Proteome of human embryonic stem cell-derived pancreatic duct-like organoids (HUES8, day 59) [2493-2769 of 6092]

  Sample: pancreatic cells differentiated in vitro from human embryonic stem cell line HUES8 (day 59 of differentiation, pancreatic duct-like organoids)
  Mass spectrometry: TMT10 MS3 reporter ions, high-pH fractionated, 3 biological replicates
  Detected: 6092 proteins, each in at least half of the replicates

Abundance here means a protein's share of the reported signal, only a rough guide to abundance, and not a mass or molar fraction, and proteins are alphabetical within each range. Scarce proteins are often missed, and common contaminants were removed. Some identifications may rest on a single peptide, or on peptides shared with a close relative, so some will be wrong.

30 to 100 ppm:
  Aladin (AAAS) [Q9NRG9]
  Acetoacetyl-CoA synthetase (AACS) [Q86V21]
  AP2-associated protein kinase 1 (AAK1) [Q2M2I8]
  Alanyl-tRNA editing protein Aarsd1 (AARSD1) [Q9BTE6]
  Putative protein-lysine deacylase ABHD14B (ABHD14B) [Q96IU4]
  Short/branched chain specific acyl-CoA dehydrogenase, mitochondrial (ACADSB) [P45954]
  Acyl-coenzyme A thioesterase 11 (ACOT11) [Q8WXI4]
  Long-chain-fatty-acid--CoA ligase 4 (ACSL4) [O60488]
  Beta-centractin (ACTR1B) [P42025]
  Acireductone dioxygenase (ADI1) [Q9BV57]
  ADP-dependent glucokinase (ADPGK) [Q9BRR6]
  Acylglycerol kinase, mitochondrial (AGK) [Q53H12]
  Protein argonaute-1 (AGO1) [Q9UL18]
  Adenylate kinase isoenzyme 1 (AK1) [P00568]
  Alpha-1,3/1,6-mannosyltransferase ALG2 (ALG2) [Q9H553]
  Anaphase-promoting complex subunit 7 (ANAPC7) [Q9UJX3]
  Aminopeptidase N (ANPEP) [P15144]
  AP-3 complex subunit sigma-1 (AP3S1) [Q92572]
  RNA helicase aquarius (AQR) [O60306]
  Arf-GAP with Rho-GAP domain, ANK repeat and PH domain-containing protein 1 (ARAP1) [Q96P48]
  Brefeldin A-inhibited guanine nucleotide-exchange protein 2 (ARFGEF2) [Q9Y6D5]
  Rho GTPase-activating protein 12 (ARHGAP12) [Q8IWW6]
  Armadillo repeat-containing protein 6 (ARMC6) [Q6NXE6]
  Activating signal cointegrator 1 complex subunit 3 (ASCC3) [Q8N3C0]
  ASUN
  Outer mitochondrial transmembrane helix translocase (ATAD1) [Q8NBU5]
  Arginyl-tRNA--protein transferase 1 (ATE1) [O95260]
  Plasma membrane calcium-transporting ATPase 4 (ATP2B4) [P23634]
  Beta-2-microglobulin (B2M) [P61769]
  Basal cell adhesion molecule (BCAM) [P50895]
  BRCA2 and CDKN1A-interacting protein (BCCIP) [Q9P287]
  2-oxoisovalerate dehydrogenase subunit alpha, mitochondrial (BCKDHA) [P12694]
  Bcl-2-like protein 1 (BCL2L1) [Q07817]
  BH3-interacting domain death agonist (BID) [P55957]
  Dual E2 ubiquitin-conjugating enzyme/E3 ubiquitin-protein ligase BIRC6 (BIRC6) [Q9NR09]
  Biorientation of chromosomes in cell division protein 1-like 1 (BOD1L1) [Q8NFC6]
  Bromodomain-containing protein 3 (BRD3) [Q15059]
  Ribosome biogenesis protein BRX1 homolog (BRIX1) [Q8TDN6]
  TATA-binding protein-associated factor 172 (BTAF1) [O14981]
  Transcription factor BTF3 homolog 4 (BTF3L4) [Q96K17]
  Protein C10 (C12orf57) [Q99622]
  C17orf85
  UPF0598 protein C8orf82 (C8orf82) [Q6P1X6]
  Calcium/calmodulin-dependent protein kinase type II subunit gamma (CAMK2G) [Q13555]
  Coiled-coil and C2 domain-containing protein 1A (CC2D1A) [Q6P1N0]
  Coiled-coil domain-containing protein 93 (CCDC93) [Q567U6]
  CD151 antigen (CD151) [P48509]
  CD2 antigen cytoplasmic tail-binding protein 2 (CD2BP2) [O95400]
  Cadherin-17 (CDH17) [Q12864]
  Cyclin-dependent kinase 12 (CDK12) [Q9NYV4]
  Cyclin-dependent kinase 2 (CDK2) [P24941]
  Cyclin-dependent kinase 5 (CDK5) [Q00535]
  Centrosomal protein of 131 kDa (CEP131) [Q9UPN4]
  Centrosomal protein of 170 kDa (CEP170) [Q5SW79]
  Cingulin-like protein 1 (CGNL1) [Q0VF96]
  Chromodomain-helicase-DNA-binding protein 1 (CHD1) [O14646]
  Charged multivesicular body protein 3 (CHMP3) [Q9Y3E7]
  Probable cytosolic iron-sulfur protein assembly protein CIAO1 (CIAO1) [O76071]
  CLIP-associating protein 2 (CLASP2) [O75122]
  Mitochondrial disaggregase (CLPB) [Q9H078]
  Clustered mitochondria protein homolog (CLUH) [O75153]
  CCR4-NOT transcription complex subunit 3 (CNOT3) [O75175]
  Cytochrome c oxidase assembly factor 3 homolog, mitochondrial (COA3) [Q9Y2R0]
  Cytochrome c oxidase assembly factor 4 homolog, mitochondrial (COA4) [Q9NYJ1]
  Bifunctional coenzyme A synthase (COASY) [Q13057]
  COP9 signalosome complex subunit 7b (COPS7B) [Q9H9Q2]
  Coronin-1A (CORO1A) [P31146]
  RNA polymerase II subunit A C-terminal domain phosphatase (CTDP1) [Q9Y5B0]
  Cullin-4A (CUL4A) [Q13619]
  Cytochrome c1, heme protein, mitochondrial (CYC1) [P08574]
  Aspartate--tRNA ligase, mitochondrial (DARS2) [Q6PI48]
  mRNA-decapping enzyme 1A (DCP1A) [Q9NPI6]
  m7GpppX diphosphatase (DCPS) [Q96C86]
  Probable ATP-dependent RNA helicase DDX20 (DDX20) [Q9UHI6]
  Probable ATP-dependent RNA helicase DDX47 (DDX47) [Q9H0S4]
  2-oxoadipate dehydrogenase complex component E1 (DHTKD1) [Q96HY7]
  Mitochondrial import inner membrane translocase subunit TIM14 (DNAJC19) [Q96DA6]
  DnaJ homolog subfamily C member 2 (DNAJC2) [Q99543]
  Zinc finger protein ubi-d4 (DPF2) [Q92785]
  Dr1-associated corepressor (DRAP1) [Q14919]
  Dynein light chain Tctex-type 1 (DYNLT1) [P63172]
  Dynein light chain Tctex-type 3 (DYNLT3) [P51808]
  Eukaryotic translation initiation factor 1A, X-chromosomal (EIF1AX) [P47813]
  Ribosomal RNA small subunit methyltransferase NEP1 (EMG1) [Q92979]
  Protein 4.1 (EPB41) [P11171]
  Epidermal growth factor receptor substrate 15 (EPS15) [P42566]
  Exocyst complex component 3 (EXOC3) [O60645]
  Exosome complex component RRP4 (EXOSC2) [Q13868]
  Exosome complex component RRP46 (EXOSC5) [Q9NQT4]
  Exosome complex component MTR3 (EXOSC6) [Q5RKV6]
  Exosome complex component RRP43 (EXOSC8) [Q96B26]
  Protein FAM114A2 (FAM114A2) [Q9NRY5]
  FAM96B
  Adrenodoxin, mitochondrial (FDX1) [P10109]
  Four and a half LIM domains protein 2 (FHL2) [Q14192]
  Fructosamine-3-kinase (FN3K) [Q9H479]
  Extracellular matrix organizing protein FRAS1 (FRAS1) [Q86XX4]
  pre-rRNA 2'-O-ribose RNA methyltransferase FTSJ3 (FTSJ3) [Q8IY81]
  Galactose mutarotase (GALM) [Q96C23]
  Glutaredoxin-1 (GLRX) [P35754]
  Guanine nucleotide-binding protein G(i) subunit alpha-3 (GNAI3) [P08754]
  Guanine nucleotide-binding protein G(q) subunit alpha (GNAQ) [P50148]
  Guanine nucleotide-binding protein G(I)/G(S)/G(O) subunit gamma-12 (GNG12) [Q9UBI6]
  GPR126
  Alanine aminotransferase 2 (GPT2) [Q8TD30]
  Transcription initiation factor IIA subunit 2 (GTF2A2) [P52657]
  Transcription initiation factor IIB (GTF2B) [Q00403]
  General transcription factor 3C polypeptide 5 (GTF3C5) [Q9Y5Q8]
  GTP-binding protein 4 (GTPBP4) [Q9BZE4]
  Guanylate kinase (GUK1) [Q16774]
  H3F3B
  Haloacid dehalogenase-like hydrolase domain-containing protein 2 (HDHD2) [Q9H0R4]
  E3 ubiquitin-protein ligase HECTD1 (HECTD1) [Q9ULT8]
  Probable E3 ubiquitin-protein ligase HERC4 (HERC4) [Q5GLZ8]
  3-hydroxyisobutyrate dehydrogenase, mitochondrial (HIBADH) [P31937]
  Signal peptide peptidase (HM13) [Q8TCT9]
  Protein Hook homolog 3 (HOOK3) [Q86VS8]
  Heat shock protein beta-8 (HSPB8) [Q9UJY1]
  Huntingtin-interacting protein K (HYPK) [Q9NX55]
  ICT1
  Isocitrate dehydrogenase [NAD] subunit gamma, mitochondrial (IDH3G) [P51553]
  NF-kappa-B essential modulator (IKBKG) [Q9Y6K9]
  Pre-mRNA-splicing factor ISY1 homolog (ISY1) [Q9ULR0]
  Integrin alpha-2 (ITGA2) [P17301]
  Integrin beta-6 (ITGB6) [P18564]
  Kinesin-like protein KIF3A (KIF3A) [Q9Y496]
  Kinesin-like protein KIF3B (KIF3B) [O15066]
  La-related protein 7 (LARP7) [Q4G0J3]
  Delta(14)-sterol reductase LBR (LBR) [Q14739]
  DNA ligase 1 (LIG1) [P18858]
  Protein LSM12 (LSM12) [Q3MHD2]
  Dual specificity mitogen-activated protein kinase kinase 6 (MAP2K6) [P52564]
  Mitogen-activated protein kinase 15 (MAPK15) [Q8TD08]
  Serine/threonine-protein kinase MARK2 (MARK2) [Q7KZI7]
  Methyl-CpG-binding domain protein 3 (MBD3) [O95983]
  Membrane-bound acylglycerophosphatidylinositol O-acyltransferase MBOAT7 (MBOAT7) [Q96N66]
  Methylcrotonoyl-CoA carboxylase subunit alpha, mitochondrial (MCCC1) [Q96RQ3]
  NADP-dependent malic enzyme (ME1) [P48163]
  Homeobox protein Meis1 (MEIS1) [O00470]
  Microsomal glutathione S-transferase 1 (MGST1) [P10620]
  Calcium uptake protein 1, mitochondrial (MICU1) [Q9BPX6]
  Methylthioribose-1-phosphate isomerase (MRI1) [Q9BV20]
  Large ribosomal subunit protein bL17m (MRPL17) [Q9NRX2]
  Large ribosomal subunit protein uL3m (MRPL3) [P09001]
  Large ribosomal subunit protein mL48 (MRPL48) [Q96GC5]
  Large ribosomal subunit protein mL49 (MRPL49) [Q13405]
  Small ribosomal subunit protein uS11m (MRPS11) [P82912]
  Small ribosomal subunit protein mS34 (MRPS34) [P82930]
  c-Myc-binding protein (MYCBP) [Q99417]
  BOS complex subunit NCLN (NCLN) [Q969V3]
  NADH dehydrogenase [ubiquinone] flavoprotein 3, mitochondrial (NDUFV3) [P56181]
  Serine/threonine-protein kinase Nek7 (NEK7) [Q8TDX7]
  Nuclear factor NF-kappa-B p100 subunit (NFKB2) [Q00653]
  NFU1 iron-sulfur cluster scaffold homolog, mitochondrial (NFU1) [Q9UMS0]
  Nuclear transcription factor Y subunit beta (NFYB) [P25208]
  Protein NipSnap homolog 3A (NIPSNAP3A) [Q9UFN0]
  NF-kappa-B-repressing factor (NKRF) [O15226]
  Nucleoside diphosphate kinase homolog 7 (NME7) [Q9Y5B8]
  Nucleolar protein 16 (NOP16) [Q9Y3C1]
  Nitric oxide synthase-interacting protein (NOSIP) [Q9Y314]
  Nuclear receptor-binding protein (NRBP1) [Q9UHY1]
  Cytosolic Fe-S cluster assembly factor NUBP1 (NUBP1) [P53384]
  Nuclear pore complex protein Nup85 (NUP85) [Q9BW27]
  Occludin (OCLN) [Q16625]
  Poly(A) polymerase alpha (PAPOLA) [P51003]
  Partitioning defective 3 homolog (PARD3) [Q8TEW0]
  Partitioning defective 6 homolog beta (PARD6B) [Q9BYG5]
  PCI domain-containing protein 2 (PCID2) [Q5JVF3]
  cGMP-specific 3',5'-cyclic phosphodiesterase (PDE5A) [O76074]
  PDZ domain-containing protein 11 (PDZD11) [Q5EBL8]
  Na(+)/H(+) exchange regulatory cofactor NHE-RF3 (PDZK1) [Q5T2W1]
  Protein pelota homolog (PELO) [Q9BRX2]
  Peroxisomal biogenesis factor 19 (PEX19) [P40855]
  PHD finger protein 3 (PHF3) [Q92576]
  Phosphorylase b kinase regulatory subunit alpha, skeletal muscle isoform (PHKA1) [P46020]
  Pleckstrin homology-like domain family B member 1 (PHLDB1) [Q86UU1]
  GPI-anchor transamidase component PIGT (PIGT) [Q969N2]
  PIH1 domain-containing protein 1 (PIH1D1) [Q9NWS0]
  Phosphatidylinositol 3-kinase catalytic subunit type 3 (PIK3C3) [Q8NEB9]
  Serine/threonine-protein kinase N2 (PKN2) [Q16513]
  Phospholipase D1 (PLD1) [Q13393]
  Bifunctional polynucleotide phosphatase/kinase (PNKP) [Q96T60]
  Serum paraoxonase/arylesterase 2 (PON2) [Q15165]
  Peptidyl-prolyl cis-trans isomerase-like 3 (PPIL3) [Q9H2H8]
  Serine/threonine-protein phosphatase 1 regulatory subunit 10 (PPP1R10) [Q96QC0]
  Serine/threonine-protein phosphatase 2A 65 kDa regulatory subunit A beta isoform (PPP2R1B) [P30154]
  Serine/threonine-protein phosphatase 2A 56 kDa regulatory subunit epsilon isoform (PPP2R5E) [Q16537]
  Serine/threonine-protein phosphatase 4 catalytic subunit (PPP4C) [P60510]
  Serine/threonine-protein phosphatase 4 regulatory subunit 1 (PPP4R1) [Q8TF05]
  Serine/threonine-protein phosphatase 6 regulatory subunit 3 (PPP6R3) [Q5H9R7]
  Proline-rich protein PRCC (PRCC) [Q92733]
  Prolyl endopeptidase-like (PREPL) [Q4J6C6]
  5'-AMP-activated protein kinase catalytic subunit alpha-1 (PRKAA1) [Q13131]
  Polypyrimidine tract-binding protein 3 (PTBP3) [O95758]
  Peptidyl-tRNA hydrolase 2, mitochondrial (PTRH2) [Q9Y3E5]
  Pseudouridylate synthase 1 homolog (PUS1) [Q9Y606]
  Periodic tryptophan protein 1 homolog (PWP1) [Q13610]
  Ras-related protein Rab-5A (RAB5A) [P20339]
  Ras-related protein Rab-5B (RAB5B) [P61020]
  RNA-binding protein 12B (RBM12B) [Q8IXT5]
  RNA binding motif protein, X-linked-like-1 (RBMXL1) [Q96E39]
  RNA-binding protein with multiple splicing (RBPMS) [Q93062]
  Retinol dehydrogenase 14 (RDH14) [Q9HBH5]
  Receptor expression-enhancing protein 6 (REEP6) [Q96HR9]
  Transcription factor p65 (RELA) [Q04206]
  Protein RER1 (RER1) [O15258]
  Ribonuclease P protein subunit p30 (RPP30) [P78346]
  RRP12-like protein (RRP12) [Q5JTH9]
  Protein SCAF11 (SCAF11) [Q99590]
  Secretory carrier-associated membrane protein 1 (SCAMP1) [O15126]
  SELH
  Solute carrier family 12 member 2 (SLC12A2) [P55011]
  Large neutral amino acids transporter small subunit 1 (SLC7A5) [Q01650]
  SWI/SNF-related matrix-associated actin-dependent regulator of chromatin subfamily A containing DEAD/H box 1 (SMARCAD1) [Q9H4L7]
  Survival motor neuron protein (SMN1) [Q16637]
  Synaptosomal-associated protein 29 (SNAP29) [O95721]
  Vacuolar-sorting protein SNF8 (SNF8) [Q96H20]
  Cytospin-B (SPECC1) [Q5M775]
  Spindlin-1 (SPIN1) [Q9Y657]
  Serine palmitoyltransferase 2 (SPTLC2) [O15270]
  Signal transducing adapter molecule 2 (STAM2) [O75886]
  Syntaxin-3 (STX3) [Q13277]
  Sulfotransferase 1A3 (SULT1A3) [P0DMM9]
  Surfeit locus protein 4 (SURF4) [O15260]
  Tax1-binding protein 1 (TAX1BP1) [Q86VP1]
  Trans-Golgi network integral membrane protein 2 (TGOLN2) [O43493]
  THO complex subunit 5 (THOC5) [Q13769]
  Mitochondrial import inner membrane translocase subunit Tim8 A (TIMM8A) [O60220]
  Transmembrane emp24 domain-containing protein 3 (TMED3) [Q9Y3Q3]
  Voltage-gated monoatomic cation channel TMEM109 (TMEM109) [Q9BVC6]
  Transmembrane protein 263 (TMEM263) [Q8WUH6]
  TP53-regulated inhibitor of apoptosis 1 (TRIAP1) [O43715]
  Transcription intermediary factor 1-alpha (TRIM24) [O15164]
  E3 ubiquitin-protein ligase TRIM71 (TRIM71) [Q2Q1W2]
  Multifunctional methyltransferase subunit TRM112-like protein (TRMT112) [Q9UI30]
  Pre-rRNA-processing protein TSR1 homolog (TSR1) [Q2NL82]
  Tetratricopeptide repeat protein 17 (TTC17) [Q96AE7]
  Tubulin alpha-4A chain (TUBA4A) [P68366]
  Tubulin beta-4A chain (TUBB4A) [P04350]
  TWISTNB
  Thioredoxin domain-containing protein 9 (TXNDC9) [O14530]
  Ubiquitin-conjugating enzyme E2 H (UBE2H) [P62256]
  Ubiquitin-like protein 5 (UBL5) [Q9BZL1]
  U3 small nucleolar RNA-associated protein 15 homolog (UTP15) [Q8TED0]
  U3 small nucleolar RNA-associated protein 6 homolog (UTP6) [Q9NYH9]
  Guanine nucleotide exchange factor VAV2 (VAV2) [P52735]
  Vacuolar protein sorting-associated protein 16 homolog (VPS16) [Q9H269]
  Vacuolar protein sorting-associated protein 33B (VPS33B) [Q9H267]
  Actin nucleation-promoting factor WASL (WASL) [O00401]
  WD repeat-containing protein 11 (WDR11) [Q9BZH6]
  Ribosome biogenesis protein WDR12 (WDR12) [Q9GZL7]
  WD repeat-containing protein 26 (WDR26) [Q9H7D7]
  WD repeat-containing protein 3 (WDR3) [Q9UNX4]
  WD repeat-containing protein 36 (WDR36) [Q8NI36]
  WD repeat-containing protein 37 (WDR37) [Q9Y2I8]
  Serine/threonine-protein kinase WNK1 (WNK1) [Q9H4A3]
  Serine/threonine-protein kinase WNK2 (WNK2) [Q9Y3S1]
  Pre-mRNA-splicing regulator WTAP (WTAP) [Q15007]
  Protein WWC2 (WWC2) [Q6AWC2]
  Pre-mRNA-splicing factor SYF1 (XAB2) [Q9HCS7]
  Zinc finger CCHC domain-containing protein 3 (ZCCHC3) [Q9NUD5]
  Zinc finger MYM-type protein 4 (ZMYM4) [Q5VZL5]

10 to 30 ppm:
  BRO1 domain-containing protein BROX (BROX) [Q5VW32]
  Copper chaperone for superoxide dismutase (CCS) [O14618]
  ADP-ribosylation factor-binding protein GGA2 (GGA2) [Q9UJY4]
  Importin subunit alpha-5 (KPNA1) [P52294]
  Lysozyme C (LYZ) [P61626]
  N(6)-adenosine-methyltransferase non-catalytic subunit METTL14 (METTL14) [Q9HCE5]
  N(6)-adenosine-methyltransferase catalytic subunit METTL3 (METTL3) [Q86U44]
  Protein phosphatase 1 regulatory subunit 21 (PPP1R21) [Q6ZMI0]
  Ras-related protein Rab-3D (RAB3D) [O95716]
  RNA-binding protein 5 (RBM5) [P52756]
  Secretory carrier-associated membrane protein 3 (SCAMP3) [O14828]
  Beta-1-syntrophin (SNTB1) [Q13884]
  Transcription initiation factor TFIID subunit 7 (TAF7) [Q15545]
  TRPM8 channel-associated factor 1 (TCAF1) [Q9Y4C2]
  Trimethyllysine dioxygenase, mitochondrial (TMLHE) [Q9NVH6]